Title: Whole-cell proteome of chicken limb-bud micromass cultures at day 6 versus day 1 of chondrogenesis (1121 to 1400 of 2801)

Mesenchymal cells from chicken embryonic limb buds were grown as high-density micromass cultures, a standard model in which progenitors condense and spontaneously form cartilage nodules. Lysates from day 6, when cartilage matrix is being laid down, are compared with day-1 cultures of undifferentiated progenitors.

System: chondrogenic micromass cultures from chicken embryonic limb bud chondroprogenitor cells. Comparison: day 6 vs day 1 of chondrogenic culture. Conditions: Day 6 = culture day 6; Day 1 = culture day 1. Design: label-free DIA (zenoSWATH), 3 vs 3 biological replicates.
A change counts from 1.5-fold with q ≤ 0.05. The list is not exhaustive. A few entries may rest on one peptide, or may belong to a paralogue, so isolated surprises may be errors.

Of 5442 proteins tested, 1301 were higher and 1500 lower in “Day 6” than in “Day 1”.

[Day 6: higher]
RNPEP (Leuk-A4-hydro_C domain-containing protein): 2.3-fold, 3/3 agree, q=3e-06; ALG12 (Mannosyltransferase): 2.3-fold, 3/3 agree, q=2e-06; RAB1B (Uncharacterized protein): 2.3-fold, 3/3 agree, q=4e-07; ALG9 (Mannosyltransferase): 2.3-fold, 3/3 agree, q=0.0002; M6PR (Uncharacterized protein): 2.3-fold, 3/3 agree, q=0.002; DAB2 (PID domain-containing protein): 2.3-fold, 3/3 agree, q=7e-06; RCJMB04_16b11 (Solute carrier family 35 member A3): 2.3-fold, 3/3 agree, q=0.003; SMPD2 (Endo/exonuclease/phosphatase domain-containing protein): 2.3-fold, 3/3 agree, q=0.0002; ITGB2 (Integrin beta): 2.3-fold, 3/3 agree, q=9e-05; SASS6 (Spindle assembly abnormal protein 6 homolog): 2.3-fold, 2/2 agree, q=0.02; ARF1 (Uncharacterized protein): 2.3-fold, 3/3 agree, q=1e-06; CPNE2 (Uncharacterized protein): 2.3-fold, 3/3 agree, q=0.0004; ERO1A (Uncharacterized protein): 2.3-fold, 3/3 agree, q=3e-06; RHOJ (Uncharacterized protein): 2.3-fold, 3/3 agree, q=0.01.
SCLY (Aminotran_5 domain-containing protein): 2.3-fold, 3/3 agree, q=3e-05; CRELD1 (Uncharacterized protein): 2.3-fold, 3/3 agree, q=2e-05; ARHGAP21 (Uncharacterized protein): 2.3-fold, 3/3 agree, q=0.003; ROR1 (Uncharacterized protein): 2.3-fold, 3/3 agree, q=0.0002; CASP6 (Caspase-6): 2.3-fold, 3/3 agree, q=4e-06; LOC418170 (Aldo_ket_red domain-containing protein): 2.3-fold, 3/3 agree, q=1e-06; SCRN3 (Uncharacterized protein): 2.3-fold, 3/3 agree, q=6e-05; GNB4 (WD_REPEATS_REGION domain-containing protein): 2.3-fold, 3/3 agree, q=2e-06; SORBS1 (Uncharacterized protein): 2.3-fold, 3/3 agree, q=1e-05; ANXA11 (Annexin): 2.3-fold, 3/3 agree, q=2e-06; SLC1A4 (Uncharacterized protein): 2.3-fold, 3/3 agree, q=6e-06; COPA (Coatomer subunit alpha): 2.3-fold, 3/3 agree, q=3e-07; YIPF1 (Protein YIPF): 2.3-fold, 3/3 agree, q=7e-05; MTM1 (Myotubularin): 2.3-fold, 3/3 agree, q=4e-05.
RAP1A (Uncharacterized protein): 2.3-fold, 3/3 agree, q=3e-07; AIDA (Uncharacterized protein): 2.2-fold, 3/3 agree, q=0.0005; ANXA6 (Annexin): 2.2-fold, 3/3 agree, q=2e-06; GOT1 (Aspartate aminotransferase): 2.2-fold, 3/3 agree, q=2e-06; NAT8 (N-acetyltransferase domain-containing protein): 2.2-fold, 3/3 agree, q=1e-05; VASN (Uncharacterized protein): 2.2-fold, 3/3 agree, q=3e-05; ACBD3 (Uncharacterized protein): 2.2-fold, 3/3 agree, q=5e-06; LOC107049545 (Cytochrome c oxidase polypeptide Vb): 2.2-fold, 3/3 agree, q=2e-05; PRTFDC1 (Hypoxanthine phosphoribosyltransferase): 2.2-fold, 3/3 agree, q=0.04; DPYSL3 (Amidohydro-rel domain-containing protein): 2.2-fold, 3/3 agree, q=7e-07; ARPC4 (Actin-related protein 2/3 complex subunit 4): 2.2-fold, 3/3 agree, q=3e-07; LOC415852 (Sulfotransferase): 2.2-fold, 3/3 agree, q=0.005; ACTN4 (Alpha-actinin-4): 2.2-fold, 3/3 agree, q=8e-07; ALAD (Delta-aminolevulinic acid dehydratase): 2.2-fold, 3/3 agree, q=2e-06.
KDELC2 (CAP10 domain-containing protein): 2.2-fold, 3/3 agree, q=0.0002; VPS26A (Uncharacterized protein): 2.2-fold, 3/3 agree, q=0.0003; MSRA (Peptide-methionine (S)-S-oxide reductase): 2.2-fold, 3/3 agree, q=0.004; LOC107049496 (Uncharacterized protein): 2.2-fold, 3/3 agree, q=3e-05; FAM151B (Uncharacterized protein): 2.2-fold, 3/3 agree, q=0.0003; ADCY1 (Adenylate cyclase type 1): 2.2-fold, 3/3 agree, q=6e-05; LANCL2 (Uncharacterized protein): 2.2-fold, 3/3 agree, q=0.0002; vinculin (Metavinculin): 2.2-fold, 3/3 agree, q=2e-06; MBNL1 (Muscleblind-like 1 isoform 2): 2.2-fold, 3/3 agree, q=4e-06; RBKS (Ribokinase): 2.2-fold, 3/3 agree, q=4e-05; MLEC (Malectin domain-containing protein): 2.2-fold, 3/3 agree, q=2e-06; OSBPL2 (Oxysterol-binding protein): 2.2-fold, 3/3 agree, q=8e-05; TMEM38B (Uncharacterized protein): 2.2-fold, 3/3 agree, q=0.0001; LCP1 (Uncharacterized protein): 2.2-fold, 3/3 agree, q=6e-06.
TM9SF3 (Transmembrane 9 superfamily member): 2.2-fold, 3/3 agree, q=2e-06; AKR1E2 (Aldo_ket_red domain-containing protein): 2.2-fold, 3/3 agree, q=6e-07; LOC420860 (Transmembrane protein 14C): 2.2-fold, 3/3 agree, q=0.0002; TRIM25 (Tripartite motif containing 25): 2.2-fold, 3/3 agree, q=6e-05; TGFBRAP1 (CNH domain-containing protein): 2.2-fold, 3/3 agree, q=0.02; A0A3Q2U296 (Uncharacterized protein): 2.2-fold, 3/3 agree, q=0.0003; DPP8 (Uncharacterized protein): 2.2-fold, 3/3 agree, q=3e-06; LOC768709 (CMD domain-containing protein): 2.2-fold, 3/3 agree, q=0.0002; AACS (Acetoacetyl-CoA synthetase): 2.2-fold, 3/3 agree, q=8e-07; YWHAG (14-3-3 protein gamma): 2.2-fold, 3/3 agree, q=2e-06; CARS (Cysteinyl-tRNA synthetase): 2.2-fold, 3/3 agree, q=1e-06; LPP (Lipoma-preferred partner homolog): 2.2-fold, 3/3 agree, q=7e-06; TMEM120A (Uncharacterized protein): 2.2-fold, 3/3 agree, q=0.0006; B4GAL-T7 (Beta1,4-galactosyltransferase 7): 2.2-fold, 3/3 agree, q=2e-05.
CYB5R1 (NADH-cytochrome b5 reductase): 2.2-fold, 3/3 agree, q=7e-07; FER (Tyrosine-protein kinase): 2.2-fold, 3/3 agree, q=0.006; L2HGDH (DAO domain-containing protein): 2.2-fold, 3/3 agree, q=0.001; CAPN7 (Calpain catalytic domain-containing protein): 2.2-fold, 3/3 agree, q=0.005; FAHD1 (FAA_hydrolase domain-containing protein): 2.2-fold, 3/3 agree, q=3e-05; ANXA1 (Maillard deglycase): 2.2-fold, 3/3 agree, q=0.009; RLBP1 (Retinaldehyde-binding protein 1): 2.2-fold, 3/3 agree, q=0.0002; GNAO1 (Uncharacterized protein): 2.2-fold, 3/3 agree, q=1e-05; CPPED1 (Calcineurin-like phosphoesterase domain-containing protein 1): 2.2-fold, 3/3 agree, q=7e-06; IQGAP2 (Uncharacterized protein): 2.2-fold, 3/3 agree, q=9e-07; RCJMB04_4c7 (GRAM domain-containing protein): 2.2-fold, 3/3 agree, q=0.0003; OSTF1 (Osteoclast-stimulating factor 1): 2.2-fold, 3/3 agree, q=6e-06; LOXL3 (Lysyl oxidase homolog): 2.2-fold, 3/3 agree, q=0.008; QPCTL (Glutaminyl-peptide cyclotransferase): 2.2-fold, 3/3 agree, q=0.0007.
CLCN5 (Chloride channel protein): 2.2-fold, 3/3 agree, q=0.01; APPL2 (Uncharacterized protein): 2.2-fold, 3/3 agree, q=4e-05; GSS (Glutathione synthetase): 2.2-fold, 3/3 agree, q=1e-06; BAG1 (BAG family molecular chaperone regulator 1): 2.2-fold, 3/3 agree, q=3e-06; PROSC (Pyridoxal phosphate homeostasis protein): 2.2-fold, 3/3 agree, q=3e-05; RAB32 (Ras-related protein Rab): 2.2-fold, 3/3 agree, q=7e-05; LOC107049895 (Letm1 RBD domain-containing protein): 2.2-fold, 3/3 agree, q=0.001; RNF214 (RING-type domain-containing protein): 2.2-fold, 3/3 agree, q=0.0002; OSBPL1A (Oxysterol-binding protein): 2.2-fold, 3/3 agree, q=0.0005; MOB2 (Uncharacterized protein): 2.1-fold, 3/3 agree, q=4e-05; MYH1A (Fast myosin heavy chain HCIII): 2.1-fold, 3/3 agree, q=0.0002; THBS1 (Uncharacterized protein): 2.1-fold, 3/3 agree, q=4e-06; TLN1 (Talin-1): 2.1-fold, 3/3 agree, q=2e-06; A0A1L1RPR3 (WD repeat domain 13): 2.1-fold, 3/3 agree, q=0.0005.
PMVK (Phosphomevalonate kinase): 2.1-fold, 3/3 agree, q=6e-06; RPL35 (60S ribosomal protein L35): 2.1-fold, 3/3 agree, q=0.0003; LPCAT3 (Uncharacterized protein): 2.1-fold, 3/3 agree, q=0.0006; DSCR3 (Vacuolar protein sorting-associated protein 26C): 2.1-fold, 3/3 agree, q=5e-05; FLOT1 (Flotillin): 2.1-fold, 3/3 agree, q=4e-05; SNX7 (PX domain-containing protein): 2.1-fold, 3/3 agree, q=0.0005; A0A3Q3A5B2 (Uncharacterized protein): 2.1-fold, 3/3 agree, q=0.008; SIGMAR1 (Sigma 1-type opioid receptor): 2.1-fold, 3/3 agree, q=3e-05; ST3GAL3 (Uncharacterized protein): 2.1-fold, 3/3 agree, q=0.03; CAMK1D (Protein kinase domain-containing protein): 2.1-fold, 3/3 agree, q=3e-05; P3H3 (WD_REPEATS_REGION domain-containing protein): 2.1-fold, 3/3 agree, q=8e-05; WDR7 (Uncharacterized protein): 2.1-fold, 2/2 agree, q=0.02; THYN1 (Thymocyte nuclear protein 1): 2.1-fold, 3/3 agree, q=7e-06; GLG1 (Golgi apparatus protein 1): 2.1-fold, 3/3 agree, q=3e-06.
FLNA (Uncharacterized protein): 2.1-fold, 3/3 agree, q=7e-05; ENOPH1 (Enolase-phosphatase E1): 2.1-fold, 3/3 agree, q=2e-05; FRYL (Uncharacterized protein): 2.1-fold, 2/2 agree, q=0.005; GNB1 (WD_REPEATS_REGION domain-containing protein): 2.1-fold, 3/3 agree, q=7e-05; LOC101748851 (Serine/threonine-protein phosphatase): 2.1-fold, 3/3 agree, q=2e-06; C1H22orf23 (Uncharacterized protein): 2.1-fold, 3/3 agree, q=9e-06; PLA2G15 (Uncharacterized protein): 2.1-fold, 3/3 agree, q=0.004; WASHC4 (Uncharacterized protein): 2.1-fold, 3/3 agree, q=0.0005; TMED7 (GOLD domain-containing protein): 2.1-fold, 3/3 agree, q=4e-06; DDAH1 (Dimethylargininase): 2.1-fold, 3/3 agree, q=7e-05; DAAM1 (Disheveled-associated activator of morphogenesis 2): 2.1-fold, 3/3 agree, q=0.002; MAP3K20 (Protein kinase domain-containing protein): 2.1-fold, 3/3 agree, q=7e-05; GCDH (Uncharacterized protein): 2.1-fold, 3/3 agree, q=1e-06; A0A1D5NYP5 (Cytochrome P450 family 7 subfamily B member 1): 2.1-fold, 3/3 agree, q=0.0009.
ATP6V0C (V-type proton ATPase proteolipid subunit): 2.1-fold, 3/3 agree, q=2e-05; ITGAV (Integrin alpha-V): 2.1-fold, 3/3 agree, q=4e-06; AP2M1 (AP-2 complex subunit mu): 2.1-fold, 3/3 agree, q=1e-06; ARHGAP1 (Uncharacterized protein): 2.1-fold, 3/3 agree, q=8e-07; SEC24C (Uncharacterized protein): 2.1-fold, 3/3 agree, q=8e-07; ERGIC1 (Uncharacterized protein): 2.1-fold, 3/3 agree, q=2e-06; BPHL (Uncharacterized protein): 2.1-fold, 3/3 agree, q=0.0008; AMDHD2 (N-acetylglucosamine-6-phosphate deacetylase): 2.1-fold, 3/3 agree, q=1e-05; PYCR1 (Pyrroline-5-carboxylate reductase): 2.1-fold, 3/3 agree, q=9e-07; AHCYL1 (AdoHcyase_NAD domain-containing protein): 2.1-fold, 3/3 agree, q=4e-05; SPRYD7 (SPRY domain-containing protein 7): 2.1-fold, 3/3 agree, q=4e-05; IGFBP7 (Uncharacterized protein): 2.1-fold, 3/3 agree, q=0.003; EPHX2 (AB hydrolase-1 domain-containing protein): 2.1-fold, 3/3 agree, q=2e-06; TPM2 (Tropomyosin beta chain): 2.1-fold, 3/3 agree, q=3e-05.

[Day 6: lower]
ATF1 (Uncharacterized protein): 2.6-fold, 3/3 agree, q=8e-06; LOC107051197 (Brix domain-containing protein): 2.6-fold, 3/3 agree, q=2e-06; FN1 (Fibronectin): 2.6-fold, 3/3 agree, q=2e-07; CBX5 (Uncharacterized protein): 2.6-fold, 3/3 agree, q=8e-07; KLC2 (Kinesin light chain): 2.6-fold, 3/3 agree, q=1e-06; NDUFA2 (NADH dehydrogenase [ubiquinone] 1 alpha subcomplex subunit 2): 2.6-fold, 3/3 agree, q=8e-07; FDFT1 (Squalene synthase): 2.6-fold, 3/3 agree, q=2e-05; NSMAF (Uncharacterized protein): 2.6-fold, 3/3 agree, q=0.003; RANBP6 (TOG domain-containing protein): 2.6-fold, 3/3 agree, q=8e-07; BRD2 (Uncharacterized protein): 2.6-fold, 3/3 agree, q=0.002; CSE1L (Chromosome segregation 1-like protein): 2.5-fold, 3/3 agree, q=2e-07; PCBP4 (Uncharacterized protein): 2.5-fold, 3/3 agree, q=0.0004; FAAH2 (Amidase domain-containing protein): 2.5-fold, 3/3 agree, q=1e-05; A0A3Q2UMD8 (Uncharacterized protein): 2.5-fold, 3/3 agree, q=2e-06; ZC3H11B (Uncharacterized protein): 2.5-fold, 3/3 agree, q=3e-05; HAT1 (Histone acetyltransferase type B catalytic subunit): 2.5-fold, 3/3 agree, q=2e-06; CAST (Calpain inhibitor): 2.5-fold, 3/3 agree, q=4e-05; GTF3C6 (TFIIIC_sub6 domain-containing protein): 2.5-fold, 3/3 agree, q=7e-05; ARHGAP17 (Uncharacterized protein): 2.5-fold, 3/3 agree, q=4e-06; CAPRIN1 (Cytoplasmic activation-proliferation-associated protein 1): 2.5-fold, 3/3 agree, q=9e-07.
LRRC47 (B3_4 domain-containing protein): 2.5-fold, 3/3 agree, q=5e-06; UBE2G2 (UBC core domain-containing protein): 2.5-fold, 3/3 agree, q=0.0008; RPS20 (40S ribosomal protein S20): 2.5-fold, 3/3 agree, q=3e-06; BIN1 (Uncharacterized protein): 2.5-fold, 3/3 agree, q=0.0002; MRPS28 (Uncharacterized protein): 2.5-fold, 3/3 agree, q=0.0001; ATAD2B (Bromo domain-containing protein): 2.5-fold, 3/3 agree, q=0.0001; PSIP1 (Lens epithelium-derived growth factor): 2.5-fold, 3/3 agree, q=2e-06; XPO4 (Exportin-4): 2.5-fold, 3/3 agree, q=2e-05; TPRKB (Uncharacterized protein): 2.5-fold, 3/3 agree, q=1e-05; CKAP4 (Uncharacterized protein): 2.5-fold, 3/3 agree, q=1e-05; TUBA3E (Tubulin alpha chain): 2.5-fold, 3/3 agree, q=2e-06; MLF2 (Uncharacterized protein): 2.5-fold, 3/3 agree, q=0.0007; TACC3 (TACC_C domain-containing protein): 2.5-fold, 2/2 agree, q=5e-05; EPS15 (Uncharacterized protein): 2.5-fold, 3/3 agree, q=0.0008; SHC1 (SHC-transforming protein 1): 2.5-fold, 3/3 agree, q=4e-05; A0A3Q2TUG0 (cwf21 domain-containing protein): 2.5-fold, 2/2 agree, q=0.0001; A0A3Q2U578 (Histone H3): 2.5-fold, 3/3 agree, q=0.0005; KRT8 (IF rod domain-containing protein): 2.5-fold, 3/3 agree, q=0.0002; LOC769000 (Mothers against decapentaplegic homolog): 2.5-fold, 3/3 agree, q=7e-06; C5H14ORF169 (Bifunctional lysine-specific demethylase and histidyl-hydroxylase): 2.5-fold, 3/3 agree, q=1e-06.
METTL5 (MTS domain-containing protein): 2.5-fold, 3/3 agree, q=0.01; MCMBP (Mini-chromosome maintenance complex-binding protein): 2.5-fold, 3/3 agree, q=2e-06; RCJMB04_12a18 (Large ribosomal subunit protein uL30): 2.5-fold, 3/3 agree, q=2e-06; NNT (Proton-translocating NAD(P)(+) transhydrogenase): 2.5-fold, 3/3 agree, q=5e-06; RRP7A (RRP7 domain-containing protein): 2.5-fold, 3/3 agree, q=7e-06; RPF1 (Brix domain-containing protein): 2.5-fold, 3/3 agree, q=9e-06; FADS2 (Delta-6 fatty acid desaturase): 2.5-fold, 3/3 agree, q=6e-06; RFC2 (Replication factor C subunit 2): 2.5-fold, 3/3 agree, q=7e-06; BRD1 (Uncharacterized protein): 2.5-fold, 2/2 agree, q=0.004; LIG1 (DNA ligase (ATP)): 2.5-fold, 3/3 agree, q=1e-06; SPECC1L (Cytospin-A): 2.5-fold, 3/3 agree, q=0.01; MRPS21 (Uncharacterized protein): 2.5-fold, 3/3 agree, q=2e-05; SRSF10 (RRM domain-containing protein): 2.5-fold, 3/3 agree, q=2e-06; CCDC59 (Uncharacterized protein): 2.5-fold, 3/3 agree, q=0.001; CNOT11 (CCR4-NOT transcription complex subunit 11): 2.5-fold, 3/3 agree, q=0.0002; NOP58 (Nop domain-containing protein): 2.5-fold, 3/3 agree, q=7e-07; NDUFA4 (Uncharacterized protein): 2.5-fold, 3/3 agree, q=3e-07; TDG (UDG domain-containing protein): 2.5-fold, 3/3 agree, q=0.0005; PUM3 (PUM-HD domain-containing protein): 2.5-fold, 3/3 agree, q=4e-06; NKRF (Uncharacterized protein): 2.5-fold, 3/3 agree, q=8e-06.
OGT (O-GlcNAc transferase subunit p110): 2.4-fold, 3/3 agree, q=2e-06; C5H14orf166 (RNA transcription, translation and transport factor protein): 2.4-fold, 3/3 agree, q=9e-06; A0A1D5NZ60 (STAG domain-containing protein): 2.4-fold, 3/3 agree, q=0.002; BCLAF1 (Uncharacterized protein): 2.4-fold, 3/3 agree, q=5e-05; AKAP8L (Uncharacterized protein): 2.4-fold, 3/3 agree, q=8e-06; PYC (Pyruvate carboxylase): 2.4-fold, 3/3 agree, q=9e-06; BUD31 (Protein BUD31 homolog): 2.4-fold, 3/3 agree, q=3e-06; MAP2K2 (Dual-specificity mitogen-activated protein kinase kinase 2): 2.4-fold, 3/3 agree, q=3e-05; BTF3L4 (Transcription factor BTF3): 2.4-fold, 3/3 agree, q=3e-06; CLIP2 (Uncharacterized protein): 2.4-fold, 3/3 agree, q=3e-06; TBC1D13 (Rab-GAP TBC domain-containing protein): 2.4-fold, 2/2 agree, q=6e-05; CDC27 (Uncharacterized protein): 2.4-fold, 3/3 agree, q=0.0006; RBM7 (RRM domain-containing protein): 2.4-fold, 3/3 agree, q=5e-05; A0A3Q2U7J0 (Protein FAM136A): 2.4-fold, 3/3 agree, q=6e-06; RRP12 (RRP12-like protein): 2.4-fold, 3/3 agree, q=3e-06; DSTN (Actin-depolymerizing factor): 2.4-fold, 3/3 agree, q=2e-06; POLA1 (DNA polymerase): 2.4-fold, 3/3 agree, q=1e-05; PRIM2 (DNA primase large subunit): 2.4-fold, 3/3 agree, q=7e-05; HSPG2 (Uncharacterized protein): 2.4-fold, 3/3 agree, q=6e-05; DUS3L (tRNA-dihydrouridine(47) synthase): 2.4-fold, 3/3 agree, q=0.0005.
KAT7 (Histone acetyltransferase): 2.4-fold, 3/3 agree, q=0.0004; MRPL37 (39S ribosomal protein L37, mitochondrial): 2.4-fold, 3/3 agree, q=4e-05; ACAA1 (Uncharacterized protein): 2.4-fold, 3/3 agree, q=0.003; TCF7L1 (HMG box domain-containing protein): 2.4-fold, 3/3 agree, q=2e-05; LUC7L2 (Uncharacterized protein): 2.4-fold, 3/3 agree, q=0.0001; GOSR2 (Uncharacterized protein): 2.4-fold, 3/3 agree, q=1e-05; FAM49A (DUF1394 domain-containing protein): 2.4-fold, 3/3 agree, q=0.003; GTF2B (General transcription factor TFIIB): 2.4-fold, 3/3 agree, q=4e-05; BTBD9 (BTB/POZ domain-containing protein 9): 2.4-fold, 3/3 agree, q=0.003; H2AFY2 (Core histone macro-H2A): 2.4-fold, 3/3 agree, q=5e-07; PAXBP1 (GCFC domain-containing protein): 2.4-fold, 3/3 agree, q=0.0008; STX5 (t-SNARE coiled-coil homology domain-containing protein): 2.4-fold, 3/3 agree, q=0.0007; UTP18 (WD_REPEATS_REGION domain-containing protein): 2.4-fold, 3/3 agree, q=2e-05; PDCD4 (Programmed cell death protein 4): 2.4-fold, 3/3 agree, q=1e-05; AHCTF1 (Uncharacterized protein): 2.4-fold, 3/3 agree, q=4e-06; PDHX (Dihydrolipoamide acetyltransferase component of pyruvate dehydrogenase complex): 2.4-fold, 3/3 agree, q=2e-06; NFS1 (Cysteine desulfurase, mitochondrial): 2.4-fold, 3/3 agree, q=3e-06; PUM2 (PUM-HD domain-containing protein): 2.4-fold, 3/3 agree, q=0.0005; RBM6 (G-patch domain-containing protein): 2.4-fold, 3/3 agree, q=3e-06; UTP20 (DRIM domain-containing protein): 2.4-fold, 3/3 agree, q=4e-06.
RCJMB04_18j3 (Protein kinase domain-containing protein): 2.4-fold, 3/3 agree, q=0.008; CCT8 (CCT-theta): 2.4-fold, 3/3 agree, q=4e-07; RCJMB04_4h22 (Protein kinase domain-containing protein): 2.4-fold, 3/3 agree, q=0.002; BTF3 (Transcription factor BTF3): 2.4-fold, 3/3 agree, q=5e-06; MTPAP (Uncharacterized protein): 2.4-fold, 3/3 agree, q=0.0004; SRSF5 (Uncharacterized protein): 2.4-fold, 3/3 agree, q=3e-05; F1P1M9 (SAFB like transcription modulator): 2.4-fold, 3/3 agree, q=2e-06; EDC3 (Enhancer of mRNA-decapping protein 3): 2.4-fold, 3/3 agree, q=1e-05; ANAPC7 (TPR_REGION domain-containing protein): 2.3-fold, 3/3 agree, q=0.0001; H2AFY (Core histone macro-H2A): 2.3-fold, 3/3 agree, q=8e-06; HNRNPR (Uncharacterized protein): 2.3-fold, 3/3 agree, q=5e-05; RPB6 (DNA-directed RNA polymerase II subunit F): 2.3-fold, 3/3 agree, q=8e-05; A0A1L1RV01 (E3 ubiquitin-protein ligase): 2.3-fold, 3/3 agree, q=0.0007; CRMP3A (Collapsin response mediator protein-3A): 2.3-fold, 3/3 agree, q=0.005; NOP56 (Nop domain-containing protein): 2.3-fold, 3/3 agree, q=6e-06; ALDH1A2 (Retinal dehydrogenase 2): 2.3-fold, 3/3 agree, q=3e-06; IMP3 (S4 RNA-binding domain-containing protein): 2.3-fold, 3/3 agree, q=1e-05; STK4 (Non-specific serine/threonine protein kinase): 2.3-fold, 2/2 agree, q=0.006; POLE4 (CBFD_NFYB_HMF domain-containing protein): 2.3-fold, 2/2 agree, q=0.005; RPS27 (40S ribosomal protein S27): 2.3-fold, 3/3 agree, q=7e-06.
RNF2 (E3 ubiquitin-protein ligase RING2): 2.3-fold, 3/3 agree, q=0.0003; RPL23A (Ribosomal_L23eN domain-containing protein): 2.3-fold, 3/3 agree, q=3e-06; STEAP3 (Uncharacterized protein): 2.3-fold, 2/2 agree, q=0.0002; E1BSR5 (PWI domain-containing protein): 2.3-fold, 3/3 agree, q=4e-06; WDR55 (WD_REPEATS_REGION domain-containing protein): 2.3-fold, 2/2 agree, q=0.006; UBN2 (Uncharacterized protein): 2.3-fold, 2/2 agree, q=0.009; CHTF18 (AAA domain-containing protein): 2.3-fold, 3/3 agree, q=0.001; TPR (Nucleoprotein TPR): 2.3-fold, 3/3 agree, q=9e-07; CTNNB1 (Uncharacterized protein): 2.3-fold, 3/3 agree, q=5e-06; FCF1 (PINc domain-containing protein): 2.3-fold, 3/3 agree, q=5e-05; DHX38 (RNA helicase): 2.3-fold, 3/3 agree, q=5e-05; CLIC2 (Chloride intracellular channel protein): 2.3-fold, 2/2 agree, q=0.009; GATB (Glutamyl-tRNA(Gln) amidotransferase subunit B, mitochondrial): 2.3-fold, 3/3 agree, q=0.0001; LOC112531384 (AAA_lid_3 domain-containing protein): 2.3-fold, 3/3 agree, q=8e-05; CGGBP1 (Uncharacterized protein): 2.3-fold, 3/3 agree, q=0.001; LAMB1 (Laminin subunit beta-1): 2.3-fold, 3/3 agree, q=2e-06; PEX11B (Uncharacterized protein): 2.3-fold, 3/3 agree, q=0.0004; BRD2 (Uncharacterized protein): 2.3-fold, 3/3 agree, q=0.001; DCAF13 (DDB1- and CUL4-associated factor 13): 2.3-fold, 3/3 agree, q=3e-05; MED18 (Mediator of RNA polymerase II transcription subunit 18): 2.3-fold, 2/2 agree, q=0.02.